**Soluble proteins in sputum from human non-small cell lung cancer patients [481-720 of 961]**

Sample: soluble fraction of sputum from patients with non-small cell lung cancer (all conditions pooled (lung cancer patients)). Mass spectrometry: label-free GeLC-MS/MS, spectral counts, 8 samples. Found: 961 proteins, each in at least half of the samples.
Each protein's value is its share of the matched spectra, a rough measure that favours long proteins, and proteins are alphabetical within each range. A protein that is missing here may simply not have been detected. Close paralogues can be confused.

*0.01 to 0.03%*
ACP3 [P15309]; ACTR2 [P61160]; ADH7 [P40394]; AFM [P43652]; AGA [P20933]; AGR2 [O95994]; AK2 [P54819]; ALDH9A1 [P49189]; ALOX15 [P16050]; ALPL [P05186]; AP1B1 [Q10567]; APEX1 [P27695]; APRT [P07741]; ARPC1B [O15143]; ARPC5 [O15511]; ATP6V1A [P38606]; BAIAP2 [Q9UQB8]; BLVRA [P53004]; C11orf54 [Q9H0W9]; C4A [P0C0L4].
C9 [P02748]; CAPN2 [P17655]; CAPN5 [O15484]; CAPZA2 [P47755]; CBR1 [P16152]; CCT4 [P50991]; CCT8 [P50990]; CDH1 [P12830]; CEACAM8 [P31997]; CFHR1 [Q03591]; CLTC [Q00610]; CMPK1 [P30085]; CNDP2 [Q96KP4]; CPPED1 [Q9BRF8]; CTSH [P09668]; CTSL [P07711]; CUTA [O60888]; DDX39B/DDX39A [Q13838]; DYNLL1 [P63167]; DYNLRB1/DYNLRB2 [Q9NP97].
EGF [P01133]; EHD1/EHD3 [Q9H4M9]; ENO2 [P09104]; F11R [Q9Y624]; F2 [P00734]; F5 [P12259]; FERMT3 [Q86UX7]; GALNT7 [Q86SF2]; GGCT [O75223]; GLOD4 [Q9HC38]; GM2A [P17900]; GMFG [O60234]; GNB2/GNB4 [P62879]; GNG12 [Q9UBI6]; H2AC6/H2AC25/H2AC4/… [Q93077]; HK3 [P52790]; HMGB1/HMGB1P1 [P09429]; HNRNPA2B1 [P22626]; HPRT1 [P00492]; HSPD1 [P10809].
HSPG2 [P98160]; IFI30 [P13284]; IGF2R [P11717]; IGHV2-70 [P01814]; IGHV3-30 [P01768]; IGHV4-39 [P01824]; IGKV1-39 [P01597]; IGLV2-11 [P01706]; IGLV7-43 [P04211]; IL36G [Q9NZH8]; KCTD12 [Q96CX2]; KLK6 [Q92876]; KLK7 [P49862]; KPNB1 [Q14974]; LCN15 [Q6UWW0]; MACROH2A1 [O75367]; MAPRE1 [Q15691]; MARCKS [P29966]; MMP7 [P09237]; MYDGF [Q969H8].
NAPSA [O96009]; NAXE [Q8NCW5]; NCF4 [Q15080]; NEDD8 [Q15843]; PDCD6 [O75340]; PLAC8 [Q9NZF1]; PPA1 [Q15181]; PPIC [P45877]; PRDX4 [Q13162]; PRKCSH [P14314]; PRR27 [Q6MZM9]; PRSS27 [Q9BQR3]; PSMB3 [P49720]; PTGR1 [Q14914]; QPCT [Q16769]; RAB11B/RAB11A [Q15907]; RAB6B/RAB6A/RAB39A [Q9NRW1]; RAC1/RAC3 [P63000]; RETN [Q9HD89]; RPL30 [P62888].
RPS12 [P25398]; S100A14 [Q9HCY8]; SCGB3A2 [Q96PL1]; SERPINA6 [P08185]; SERPINB2 [P05120]; SET [Q01105]; SLC34A2 [O95436]; SLITRK5 [O94991]; SNU13 [P55769]; SRI [P30626]; STOM [P27105]; STX7 [O15400]; TGFBI [Q15582]; TGM1 [P22735]; TMOD3 [Q9NYL9]; TMSB4X [P62328]; TP53I3 [Q53FA7]; TPM4 [P67936]; TPT1 [P13693]; TSN [Q15631].
TXNL1 [O43396]; UBE2D3 [P61077]; UBE2V2 [Q15819]; UFC1 [Q9Y3C8]; VSTM2L [Q96N03]; WARS1 [P23381]; YWHAG [P61981].

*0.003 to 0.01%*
ACE [P12821]; AIF1 [P55008]; AKR1C2 [P52895]; ANXA4 [P09525]; AQP5 [P55064]; ARG1 [P05089]; ATP5F1A [P25705]; ATP6V1B2/ATP6V1B1 [P21281]; ATP6V1G1 [O75348]; BLVRB [P30043]; BOLA2 [Q9H3K6]; BTD [P43251]; C16orf89 [Q6UX73]; C1QC [P02747]; C2 [P06681]; C8G [P07360]; CA2 [P00918]; CDHR3 [Q6ZTQ4]; CGREF1 [Q99674]; CKMT1A [P12532]; CLC [Q05315]; CPNE3 [O75131]; CST6 [Q15828]; CTSZ [Q9UBR2]; CYBB [P04839].
DBNL [Q9UJU6]; DDB1 [Q16531]; DECR1 [Q16698]; DNAJB1 [P25685]; DNER [Q8NFT8]; DNPH1 [O43598]; DPP3 [Q9NY33]; DSP [P15924]; EIF6 [P56537]; ERP44 [Q9BS26]; FAM3B [P58499]; FIS1 [Q9Y3D6]; FTH1 [P02794]; FUCA1 [P04066]; GALNT5 [Q7Z7M9]; GCHFR [P30047]; GLO1 [Q04760]; GLUL [P15104]; GNPDA1 [P46926]; GPX1 [P07203]; GPX3 [P22352]; GPX4 [P36969]; H1-2/H1-4/H1-3/… [P16403]; H1-5 [P16401]; HEXA [P06865].
HLA-DRA [P01903]; HNRNPA1/HNRNPA1L2 [P09651]; HNRNPH1/HNRNPH2 [P31943]; HPR [P00739]; HSPA4 [P34932]; HYOU1 [Q9Y4L1]; IGLV1-40 [P01703]; IGLV2-14 [P01704]; IL6ST [P40189]; ILF2 [Q12905]; IMPA1 [P29218]; LAP3 [P28838]; LGALS7 [P47929]; LIPF [P07098]; LMAN2 [Q12907]; LRRFIP1 [Q32MZ4]; LYNX1 [Q9BZG9]; MELTF [P08582]; MIX23 [Q4VC31]; MYL12A/MYL12B [P19105]; NECTIN4 [Q96NY8]; NT5C2 [P49902]; NT5E [P21589]; NUDT5 [Q9UKK9]; NUTF2 [P61970].
PADI1 [Q9ULC6]; PADI4 [Q9UM07]; PAFAH1B2 [P68402]; PCBD1 [P61457]; PLA2G2A [P14555]; PPP1CB [P62140]; PRB2 [P02812]; PRCP [P42785]; PRDX3 [P30048]; PSMA5 [P28066]; PSMB1 [P20618]; PSMB6 [P28072]; PTBP1 [P26599]; RAB21 [Q9UL25]; RAB2A [P61019]; RAB5C [P51148]; RBMX [P38159]; RPLP1 [P05386]; S100A16 [Q96FQ6]; SAA1 [P0DJI8]; SCGB1D2 [O95969]; SERPINA4 [P29622]; SERPINB9 [P50453]; SERPIND1 [P05546]; SERPINI1 [Q99574].
SIAE [Q9HAT2]; SIRPB1/SIRPA [Q5TFQ8]; SNRPD3 [P62318]; SPINK5 [Q9NQ38]; ST13P4/ST13/ST13P5 [Q8IZP2]; ST6GAL1 [P15907]; STIP1 [P31948]; SUMO2 [P61956]; TOLLIP [Q9H0E2]; UFM1 [P61960]; VAPA [Q9P0L0]; VSIG10L [Q86VR7]; XRCC6 [P12956].